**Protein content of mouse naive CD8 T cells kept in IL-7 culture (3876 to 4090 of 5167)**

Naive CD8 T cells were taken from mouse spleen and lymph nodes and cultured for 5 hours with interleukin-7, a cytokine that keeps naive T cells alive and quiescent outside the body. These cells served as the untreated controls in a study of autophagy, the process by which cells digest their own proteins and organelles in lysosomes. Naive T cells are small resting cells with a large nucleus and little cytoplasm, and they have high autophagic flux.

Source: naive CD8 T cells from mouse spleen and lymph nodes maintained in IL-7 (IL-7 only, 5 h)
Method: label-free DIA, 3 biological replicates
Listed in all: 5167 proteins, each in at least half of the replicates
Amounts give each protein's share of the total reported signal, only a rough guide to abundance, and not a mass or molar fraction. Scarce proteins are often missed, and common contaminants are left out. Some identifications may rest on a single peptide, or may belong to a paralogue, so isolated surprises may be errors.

Eif4enif1 (Eukaryotic translation initiation factor 4E transporter) [Q9EST3]: 2.6 ppm, detected in 2 of 3; Naa16 (N-alpha-acetyltransferase 16, NatA auxiliary subunit) [Q9DBB4]: 2.6 ppm; Lactb2 (Endoribonuclease LACTB2) [Q99KR3]: 2.6 ppm, detected in 2 of 3; Snrnp27 (U4/U6.U5 small nuclear ribonucleoprotein 27 kDa protein) [Q8K194]: 2.6 ppm, detected in 2 of 3; Fbxw11 (F-box/WD repeat-containing protein 11) [Q5SRY7]: 2.6 ppm; Ascc3 (Activating signal cointegrator 1 complex subunit 3) [E9PZJ8]: 2.6 ppm, detected in 2 of 3; Leng1 (Leukocyte receptor cluster member 1 homolog) [Q9DB98]: 2.6 ppm; Znfx1 (NFX1-type zinc finger-containing protein 1) [Q8R151]: 2.6 ppm; Ccdc25 (Coiled-coil domain-containing protein 25) [Q78PG9]: 2.6 ppm; Tomm22 (Mitochondrial import receptor subunit TOM22 homolog) [Q9CPQ3]: 2.6 ppm; Stx16 (Syntaxin-16) [Q8BVI5]: 2.6 ppm, detected in 2 of 3; Ercc3 (General transcription and DNA repair factor IIH helicase/translocase subunit XPB) [P49135]: 2.6 ppm; Filip1l (Filamin A-interacting protein 1-like) [Q6P6L0]: 2.6 ppm; Crbn (Protein cereblon) [Q8C7D2]: 2.6 ppm; Creld2 (Protein disulfide isomerase Creld2) [Q9CYA0]: 2.6 ppm; Letmd1 (LETM1 domain-containing protein 1) [Q924L1]: 2.5 ppm, detected in 2 of 3; Ldlrap1 (Low density lipoprotein receptor adapter protein 1) [Q8C142]: 2.5 ppm; Zcchc17 (Zinc finger CCHC domain-containing protein 17) [Q9ESX4]: 2.5 ppm, detected in 2 of 3; Dad1 (Dolichyl-diphosphooligosaccharide--protein glycosyltransferase subunit DAD1) [P61804]: 2.5 ppm; Nedd9 (Enhancer of filamentation 1) [O35177]: 2.5 ppm; Polr2l (DNA-directed RNA polymerases I, II, and III subunit RPABC5) [P62876]: 2.5 ppm, detected in 2 of 3; Mtmr6 (Phosphatidylinositol-3,5-bisphosphate 3-phosphatase MTMR6) [Q8VE11]: 2.5 ppm; Ing5 (Inhibitor of growth protein 5) [Q9D8Y8]: 2.5 ppm.
Rad9a (Cell cycle checkpoint control protein RAD9A) [Q9Z0F6]: 2.5 ppm; Ppil3 (Peptidyl-prolyl cis-trans isomerase-like 3) [Q9D6L8]: 2.5 ppm, detected in 2 of 3; Arhgap26 (Rho GTPase-activating protein 26) [Q6ZQ82]: 2.5 ppm; Trim21 (E3 ubiquitin-protein ligase TRIM21) [Q62191]: 2.5 ppm; Gcdh (Glutaryl-CoA dehydrogenase, mitochondrial) [Q60759]: 2.5 ppm; Ctdspl2 (CTD small phosphatase-like protein 2) [Q8BG15]: 2.5 ppm; Ctc1 (CST complex subunit CTC1) [Q5SUQ9]: 2.5 ppm; Ncor2 (Nuclear receptor corepressor 2) [Q9WU42]: 2.5 ppm; Tmem11 (Transmembrane protein 11, mitochondrial) [Q8BK08]: 2.5 ppm, detected in 2 of 3; Rhbdd1 (Rhomboid-related protein 4) [Q8BHC7]: 2.5 ppm, detected in 2 of 3; Slc25a51 (Mitochondrial nicotinamide adenine dinucleotide transporter SLC25A51) [Q5HZI9]: 2.5 ppm; Coil (Coilin) [Q5SU73]: 2.5 ppm, detected in 2 of 3; Ktn1 (Kinectin) [Q61595]: 2.5 ppm, detected in 2 of 3; Tssc4 (U5 small nuclear ribonucleoprotein TSSC4) [Q9JHE7]: 2.5 ppm, detected in 2 of 3; Prr12 (Proline-rich protein 12) [E9PYL2]: 2.5 ppm, detected in 2 of 3; Hdhd2 (Haloacid dehalogenase-like hydrolase domain-containing protein 2) [Q3UGR5]: 2.5 ppm; Mrps6 (Small ribosomal subunit protein bS6m) [P58064]: 2.5 ppm, detected in 2 of 3; Cdk7 (Cyclin-dependent kinase 7) [Q03147]: 2.5 ppm; Tmem9b (Transmembrane protein 9B) [Q9JJR8]: 2.5 ppm; Rnaseh2a (Ribonuclease H2 subunit A) [Q9CWY8]: 2.5 ppm, detected in 2 of 3; Ddah2 (Putative hydrolase DDAH2) [Q99LD8]: 2.5 ppm; H2-T23 (H-2 class I histocompatibility antigen, D-37 alpha chain) [P06339]: 2.5 ppm; Pola2 (DNA polymerase alpha subunit B) [P33611]: 2.5 ppm.
Cutc (Copper homeostasis protein cutC homolog) [Q9D8X1]: 2.5 ppm, detected in 2 of 3; Kmt5b (Histone-lysine N-methyltransferase KMT5B) [Q3U8K7]: 2.5 ppm; Saal1 (Protein SAAL1) [Q9D2C2]: 2.4 ppm; Tnip1 (TNFAIP3-interacting protein 1) [Q9WUU8]: 2.4 ppm; Twf1 (Twinfilin-1) [Q91YR1]: 2.4 ppm; Haus6 (HAUS augmin-like complex, subunit 6) [Q6NV99]: 2.4 ppm; Vps11 (Vacuolar protein sorting-associated protein 11 homolog) [Q91W86]: 2.4 ppm; Pdcd2 (Programmed cell death protein 2) [P46718]: 2.4 ppm; Zc3h3 (Zinc finger CCCH domain-containing protein 3) [Q8CHP0]: 2.4 ppm, detected in 2 of 3; Prorsd1 (Prolyl-tRNA synthetase associated domain-containing protein 1) [Q9D820]: 2.4 ppm, detected in 2 of 3; Mon2 (Protein MON2 homolog) [Q80TL7]: 2.4 ppm; Ndufa5 (NADH dehydrogenase [ubiquinone] 1 alpha subcomplex subunit 5) [Q9CPP6]: 2.4 ppm, detected in 2 of 3; Anapc7 (Anaphase-promoting complex subunit 7) [Q9WVM3]: 2.4 ppm, detected in 2 of 3; Fech (Ferrochelatase, mitochondrial) [P22315]: 2.4 ppm, detected in 2 of 3; Adissp (Adipose-secreted signaling protein) [Q9D1K7]: 2.4 ppm; Sigmar1 (Sigma non-opioid intracellular receptor 1) [O55242]: 2.4 ppm; Smg8 (Nonsense-mediated mRNA decay factor SMG8) [Q8VE18]: 2.4 ppm; Arhgap21 (Rho GTPase-activating protein 21) [Q6DFV3]: 2.4 ppm; Mtnd4 (NADH-ubiquinone oxidoreductase chain 4) [P03911]: 2.4 ppm; Rabac1 (Prenylated Rab acceptor protein 1) [Q9Z0S9]: 2.4 ppm, detected in 2 of 3; Mrps11 (Small ribosomal subunit protein uS11m) [Q9DCA2]: 2.4 ppm; Jpt2 (Jupiter microtubule associated homolog 2) [Q6PGH2]: 2.4 ppm; Atxn2 (Ataxin-2) [O70305]: 2.4 ppm.
Msi2 (RNA-binding protein Musashi homolog 2) [Q920Q6]: 2.4 ppm; Top2a (DNA topoisomerase 2-alpha) [Q01320]: 2.4 ppm; Bnip1 (Vesicle transport protein SEC20) [Q6QD59]: 2.4 ppm, detected in 2 of 3; Mff (Mitochondrial fission factor) [Q6PCP5]: 2.4 ppm; Patl1 (Protein PAT1 homolog 1) [Q3TC46]: 2.4 ppm, detected in 2 of 3; Phc3 (Polyhomeotic-like protein 3) [Q8CHP6]: 2.4 ppm; Crocc (Rootletin) [Q8CJ40]: 2.4 ppm; Mtnd5 (NADH-ubiquinone oxidoreductase chain 5) [P03921]: 2.4 ppm, detected in 2 of 3; Ncdn (Neurochondrin) [Q9Z0E0]: 2.4 ppm, detected in 2 of 3; Rabggta (Geranylgeranyl transferase type-2 subunit alpha) [Q9JHK4]: 2.4 ppm; Atp11c (Phospholipid-transporting ATPase 11C) [Q9QZW0]: 2.4 ppm; Drosha (Ribonuclease 3) [Q5HZJ0]: 2.4 ppm, detected in 2 of 3; Setd1b (Histone-lysine N-methyltransferase SETD1B) [Q8CFT2]: 2.4 ppm, detected in 2 of 3; Rabepk (Rab9 effector protein with kelch motifs) [Q8VCH5]: 2.4 ppm; Alkbh3 (Alpha-ketoglutarate-dependent dioxygenase alkB homolog 3) [Q8K1E6]: 2.4 ppm; Stx8 (Syntaxin-8) [O88983]: 2.4 ppm, detected in 2 of 3; Iba57 (Iron-sulfur cluster assembly factor IBA57, mitochondrial) [Q8CAK1]: 2.4 ppm; Snrnp35 (U11/U12 small nuclear ribonucleoprotein 35 kDa protein) [Q9D384]: 2.3 ppm, detected in 2 of 3; Cog6 (Conserved oligomeric Golgi complex subunit 6) [Q8R3I3]: 2.3 ppm, detected in 2 of 3; Ube3c (Ubiquitin-protein ligase E3C) [Q80U95]: 2.3 ppm; Ranbp9 (Ran-binding protein 9) [P69566]: 2.3 ppm; Gns (N-acetylglucosamine-6-sulfatase) [Q8BFR4]: 2.3 ppm, detected in 2 of 3; Timm9 (Mitochondrial import inner membrane translocase subunit Tim9) [Q9WV98]: 2.3 ppm, detected in 2 of 3.
Yeats4 (YEATS domain-containing protein 4) [Q9CR11]: 2.3 ppm, detected in 2 of 3; Ube2e1 (Ubiquitin-conjugating enzyme E2 E1) [P52482]: 2.3 ppm, detected in 2 of 3; Ppox (Protoporphyrinogen oxidase) [P51175]: 2.3 ppm, detected in 2 of 3; Nsmce2 (E3 SUMO-protein ligase NSE2) [Q91VT1]: 2.3 ppm; Cic (Protein capicua homolog) [Q924A2]: 2.3 ppm; Yif1a (Protein YIF1A) [Q91XB7]: 2.3 ppm, detected in 2 of 3; Trex1 (Three-prime repair exonuclease 1) [Q91XB0]: 2.3 ppm; Gopc (Golgi-associated PDZ and coiled-coil motif-containing protein) [Q8BH60]: 2.3 ppm; Nelfcd (Negative elongation factor D) [Q922L6]: 2.3 ppm, detected in 2 of 3; Gba1 (Lysosomal acid glucosylceramidase) [P17439]: 2.3 ppm, detected in 2 of 3; Rasal1 (RasGAP-activating-like protein 1) [Q9Z268]: 2.3 ppm; Med6 (Mediator of RNA polymerase II transcription subunit 6) [Q921D4]: 2.3 ppm; Pnisr (Arginine/serine-rich protein PNISR) [A2AJT4]: 2.3 ppm; Ppm1d (Protein phosphatase 1D) [Q9QZ67]: 2.3 ppm; Bach2 (Transcription regulator protein BACH2) [P97303]: 2.3 ppm, detected in 2 of 3; Chuk (Inhibitor of nuclear factor kappa-B kinase subunit alpha) [Q60680]: 2.3 ppm; Atp6v0c (V-type proton ATPase 16 kDa proteolipid subunit c) [P63082]: 2.3 ppm, detected in 2 of 3; Zbtb14 (Zinc finger and BTB domain-containing protein 14) [Q08376]: 2.3 ppm; Snx9 (Sorting nexin-9) [Q91VH2]: 2.3 ppm; Hsf1 (Heat shock factor protein 1) [P38532]: 2.3 ppm; Nkg7 (Protein NKG7) [Q99PA5]: 2.3 ppm, detected in 2 of 3; Txlng (Gamma-taxilin) [Q8BHN1]: 2.3 ppm, detected in 2 of 3; Mrps21 (Small ribosomal subunit protein bS21m) [P58059]: 2.3 ppm.
Zfx (Zinc finger X-chromosomal protein) [P17012]: 2.3 ppm; Uprt (Uracil phosphoribosyltransferase homolog) [B1AVZ0]: 2.3 ppm, detected in 2 of 3; Atxn3 (Ataxin-3) [Q9CVD2]: 2.3 ppm, detected in 2 of 3; Txnrd2 (Thioredoxin reductase 2, mitochondrial) [Q9JLT4]: 2.3 ppm; Abracl (Costars family protein ABRACL) [Q4KML4]: 2.3 ppm, detected in 2 of 3; Slc38a10 (Solute carrier family 38 member 10) [Q5I012]: 2.3 ppm, detected in 2 of 3; Smarcal1 (SWI/SNF-related matrix-associated actin-dependent regulator of chromatin subfamily A-like protein 1) [Q8BJL0]: 2.3 ppm; Vipas39 (Spermatogenesis-defective protein 39 homolog) [Q8BGQ1]: 2.2 ppm; Cdk2 (Cyclin-dependent kinase 2) [P97377]: 2.2 ppm, detected in 2 of 3; Med4 (Mediator of RNA polymerase II transcription subunit 4) [Q9CQA5]: 2.2 ppm; Cox7a2 (Cytochrome c oxidase subunit 7A2, mitochondrial) [P48771]: 2.2 ppm; Pitpnb (Phosphatidylinositol transfer protein beta isoform) [P53811]: 2.2 ppm; Klf3 (Krueppel-like factor 3) [Q60980]: 2.2 ppm, detected in 2 of 3; Stim2 (Stromal interaction molecule 2) [P83093]: 2.2 ppm, detected in 2 of 3; Nup42 (Nucleoporin NUP42) [Q8CIC2]: 2.2 ppm, detected in 2 of 3; Mrpl46 (Large ribosomal subunit protein mL46) [Q9EQI8]: 2.2 ppm, detected in 2 of 3; Tbc1d5 (TBC1 domain family member 5) [Q80XQ2]: 2.2 ppm; Maz (Myc-associated zinc finger protein) [P56671]: 2.2 ppm; Coq7 (NADPH-dependent 3-demethoxyubiquinone 3-hydroxylase, mitochondrial) [P97478]: 2.2 ppm; Mrps34 (Small ribosomal subunit protein mS34) [Q9JIK9]: 2.2 ppm, detected in 2 of 3; Bsdc1 (BSD domain-containing protein 1) [Q80Y55]: 2.2 ppm; Pdp1 ([Pyruvate dehydrogenase [acetyl-transferring]]-phosphatase 1, mitochondrial) [Q3UV70]: 2.2 ppm; Tbc1d9b (TBC1 domain family member 9B) [Q5SVR0]: 2.2 ppm, detected in 2 of 3.
Ccdc137 (Coiled-coil domain-containing protein 137) [Q8R0K4]: 2.2 ppm; Kdsr (3-ketodihydrosphingosine reductase) [Q6GV12]: 2.2 ppm, detected in 2 of 3; Brms1l (Breast cancer metastasis-suppressor 1-like protein) [Q3U1T3]: 2.2 ppm; Vps28 (Vacuolar protein sorting-associated protein 28 homolog) [Q9D1C8]: 2.2 ppm; Pex16 (Peroxisomal membrane protein PEX16) [Q91XC9]: 2.2 ppm; Cst3 (Cystatin-C) [P21460]: 2.2 ppm; Kdm1b (Lysine-specific histone demethylase 1B) [Q8CIG3]: 2.2 ppm, detected in 2 of 3; Abhd15 (Protein ABHD15) [Q5F2F2]: 2.2 ppm; Gzma (Granzyme A) [P11032]: 2.2 ppm, detected in 2 of 3; Fto (Alpha-ketoglutarate-dependent dioxygenase FTO) [Q8BGW1]: 2.2 ppm, detected in 2 of 3; Hbs1l (HBS1-like protein) [Q69ZS7]: 2.2 ppm; Ms4a6b (Membrane-spanning 4-domains subfamily A member 6B) [Q99N09]: 2.2 ppm, detected in 2 of 3; Rchy1 (RING finger and CHY zinc finger domain-containing protein 1) [Q9CR50]: 2.2 ppm; Poldip2 (Polymerase delta-interacting protein 2) [Q91VA6]: 2.1 ppm; Cpox (Oxygen-dependent coproporphyrinogen-III oxidase, mitochondrial) [P36552]: 2.1 ppm; Dok1 (Docking protein 1) [P97465]: 2.1 ppm; Terf1 (Telomeric repeat-binding factor 1) [P70371]: 2.1 ppm, detected in 2 of 3; Rsrc1 (Serine/Arginine-related protein 53) [Q9DBU6]: 2.1 ppm; Ube2g1 (Ubiquitin-conjugating enzyme E2 G1) [P62254]: 2.1 ppm; Txndc12 (Thioredoxin domain-containing protein 12) [Q9CQU0]: 2.1 ppm; Dnajc5 (DnaJ homolog subfamily C member 5) [P60904]: 2.1 ppm; Setd2 (Histone-lysine N-methyltransferase SETD2) [E9Q5F9]: 2.1 ppm, detected in 2 of 3; Nfkbib (NF-kappa-B inhibitor beta) [Q60778]: 2.1 ppm, detected in 2 of 3.
Irgq (Immunity-related GTPase family Q protein) [Q8VIM9]: 2.1 ppm; Mtatp8 (ATP synthase F(0) complex subunit 8) [P03930]: 2.1 ppm, detected in 2 of 3; Mad2l1 (Mitotic spindle assembly checkpoint protein MAD2A) [Q9Z1B5]: 2.1 ppm, detected in 2 of 3; Gtf2e1 (General transcription factor IIE subunit 1) [Q9D0D5]: 2.1 ppm, detected in 2 of 3; Hif1an (Hypoxia-inducible factor 1-alpha inhibitor) [Q8BLR9]: 2.1 ppm, detected in 2 of 3; Pop4 (Ribonuclease P protein subunit p29) [Q9CR08]: 2.1 ppm, detected in 2 of 3; Mrpl40 (Large ribosomal subunit protein mL40) [Q9Z2Q5]: 2.1 ppm, detected in 2 of 3; Cisd3 (CDGSH iron-sulfur domain-containing protein 3, mitochondrial) [B1AR13]: 2.1 ppm; Card6 (Caspase recruitment domain family, member 6) [E9PWH2]: 2.1 ppm; Mafk (Transcription factor MafK) [Q61827]: 2.1 ppm, detected in 2 of 3; Pggt1b (Geranylgeranyl transferase type-1 subunit beta) [Q8BUY9]: 2.1 ppm; Cbx4 (E3 SUMO-protein ligase CBX4) [O55187]: 2.1 ppm; Nfic (Nuclear factor 1 C-type) [P70255]: 2.1 ppm, detected in 2 of 3; Akt1 (RAC-alpha serine/threonine-protein kinase) [P31750]: 2.1 ppm; Ttc27 (Tetratricopeptide repeat protein 27) [Q8CD92]: 2.1 ppm, detected in 2 of 3; Ccdc71 (Coiled-coil domain-containing protein 71) [Q8VEG0]: 2.1 ppm; Pin1 (Peptidyl-prolyl cis-trans isomerase NIMA-interacting 1) [Q9QUR7]: 2.1 ppm, detected in 2 of 3; Mitd1 (MIT domain-containing protein 1) [Q8VDV8]: 2.1 ppm, detected in 2 of 3; Caap1 (Caspase activity and apoptosis inhibitor 1) [Q8VDY9]: 2.1 ppm; Mios (GATOR2 complex protein MIOS) [Q8VE19]: 2.1 ppm; Phf20l1 (PHD finger protein 20-like protein 1) [Q8CCJ9]: 2.1 ppm, detected in 2 of 3; Orc5 (Origin recognition complex subunit 5) [Q9WUV0]: 2.1 ppm; Timm22 (Mitochondrial import inner membrane translocase subunit Tim22) [Q9CQ85]: 2.1 ppm, detected in 2 of 3.
Dhx34 (Probable ATP-dependent RNA helicase DHX34) [Q9DBV3]: 2.1 ppm; Atp6v0d1 (V-type proton ATPase subunit d 1) [P51863]: 2.1 ppm; Pbxip1 (Pre-B-cell leukemia transcription factor-interacting protein 1) [Q3TVI8]: 2.1 ppm; Atp2c1 (Calcium-transporting ATPase type 2C member 1) [Q80XR2]: 2.1 ppm; Scnm1 (Sodium channel modifier 1) [Q8K136]: 2.1 ppm; Sel1l (Protein sel-1 homolog 1) [Q9Z2G6]: 2.1 ppm; Znrf2 (E3 ubiquitin-protein ligase ZNRF2) [Q71FD5]: 2.1 ppm; Sqstm1 (Sequestosome-1) [Q64337]: 2.1 ppm; Mrpl17 (Large ribosomal subunit protein bL17m) [Q9D8P4]: 2.1 ppm, detected in 2 of 3; Riok3 (Serine/threonine-protein kinase RIO3) [Q9DBU3]: 2.1 ppm, detected in 2 of 3; Nufip2 (FMR1-interacting protein NUFIP2) [Q5F2E7]: 2.1 ppm; Ralgapb (Ral GTPase-activating protein subunit beta) [Q8BQZ4]: 2.1 ppm; Nfatc3 (Nuclear factor of activated T-cells, cytoplasmic 3) [P97305]: 2 ppm; Mvb12a (Multivesicular body subunit 12A) [Q78HU3]: 2 ppm; Rabep1 (Rab GTPase-binding effector protein 1) [O35551]: 2 ppm; F13a1 (Coagulation factor XIII A chain) [Q8BH61]: 2 ppm; Cdc27 (Cell division cycle protein 27 homolog) [A2A6Q5]: 2 ppm, detected in 2 of 3; Cd22 (B-cell receptor CD22) [P35329]: 2 ppm, detected in 2 of 3; Far1 (Fatty acyl-CoA reductase 1) [Q922J9]: 2 ppm; Rbm45 (RNA-binding protein 45) [Q8BHN5]: 2 ppm, detected in 2 of 3; Kdm5c (Lysine-specific demethylase 5C) [P41230]: 2 ppm, detected in 2 of 3; Etv6 (Transcription factor ETV6) [P97360]: 2 ppm, detected in 2 of 3; Zmym1 (Zinc finger, MYM domain-containing 1) [Q3TJB1]: 2 ppm, detected in 2 of 3.
Cfb (Complement factor B) [P04186]: 2 ppm, detected in 2 of 3; Micos13 (MICOS complex subunit MIC13) [Q8R404]: 2 ppm, detected in 2 of 3; Bicra (BRD4-interacting chromatin-remodeling complex-associated protein) [F8VPZ9]: 2 ppm; Abcb8 (Mitochondrial potassium channel ATP-binding subunit) [Q9CXJ4]: 2 ppm; Tor1a (Torsin-1A) [Q9ER39]: 2 ppm, detected in 2 of 3; Synrg (Synergin gamma) [Q5SV85]: 2 ppm; Slc7a6os (Probable RNA polymerase II nuclear localization protein SLC7A6OS) [Q7TPE5]: 2 ppm, detected in 2 of 3; Atp6v0a2 (V-type proton ATPase 116 kDa subunit a 2) [P15920]: 2 ppm.